nrf1 (Nuclear respiratory factor 1), Danio rerio [Q90X44]

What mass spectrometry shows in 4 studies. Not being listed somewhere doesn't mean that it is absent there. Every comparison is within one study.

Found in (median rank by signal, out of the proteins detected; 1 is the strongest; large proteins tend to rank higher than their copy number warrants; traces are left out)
retina: rank 640 of 1300 (1 study)
embryo: rank 1800 of 7700 (1 study)
larva: rank 3800 of 6000 (1 study)
PAC2 cells: rank 4100 of 6400 (1 study)